**Escherichia coli znuC (Zinc import ATP-binding protein ZnuC)**

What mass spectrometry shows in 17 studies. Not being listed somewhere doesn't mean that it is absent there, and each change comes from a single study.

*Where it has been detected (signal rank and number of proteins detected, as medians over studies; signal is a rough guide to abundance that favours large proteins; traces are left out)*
  cultured cells  #1000 of 2200 (10 studies, middle half 720 to 1600)
  cultured cells (Escherichia coli with Escherichia virus T7)  #1300 of 2700 (1 study)
  biofilm  #1700 of 2500 (1 study)

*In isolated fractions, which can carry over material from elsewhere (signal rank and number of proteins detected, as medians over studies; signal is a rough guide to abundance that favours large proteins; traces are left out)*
  cultured cells, membrane vesicles, gradient fraction 4  #340 of 2000 (1 study)
  cultured cells, membrane vesicles, gradient fraction 5  #390 of 2000 (1 study)
  cultured cells, membrane vesicles, gradient fraction 6  #440 of 2000 (1 study)
  cultured cells, membrane vesicles, gradient fraction 3  #400 of 1600 (1 study)
  cultured cells, insoluble fraction  #470 of 2100 (1 study)
  cultured cells, membrane vesicles, gradient fraction 7  #520 of 2000 (1 study)
  cultured cells, membrane vesicles, gradient fraction 11  #560 of 1900 (1 study)
  cultured cells, membranes  #580 of 2000 (1 study)

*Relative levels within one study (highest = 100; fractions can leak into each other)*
  fractions of cultured cells: membrane vesicles, gradient fraction 4 100, membrane vesicles, gradient fraction 5 79, membrane vesicles, gradient fraction 3 73, membrane vesicles, gradient fraction 6 65, down to membrane vesicles, gradient fraction 8 35

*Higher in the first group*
  extraintestinal pathogenic Escherichia coli strain UTI89 grown in LB to mid-log phase | miaA deletion vs wild type | 2.4× (n=3)

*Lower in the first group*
  Escherichia coli K-12 DH5α cells grown in M9LB medium | early stationary phase vs exponential phase | 1.7× (n=3)
  Escherichia coli ATCC 25922 grown to early stationary phase in Mueller-Hinton broth | nitroxoline-resistant mutant M1 vs wild type | 1.9× (n=4)
  Escherichia coli K-12 MG1655 cultures | 5x rnpA49 amplification vs rnpA49 parent, both at 30 C | 1.5× (n=2)
  Escherichia coli K-12 MG1655 cultures | 5x rnpA49 amplification vs rnpA49 parent, both at 40 C | 1.4× (n=2)
  engineered E. coli strain MX203 cultures | 0.05 mM IPTG vs no IPTG, phaB plasmid | 2.1× (n=3)
  engineered E. coli strain MX203 cultures | 0.5 mM IPTG vs no IPTG, phaB plasmid | quantified only in phaB uninduced (n=3)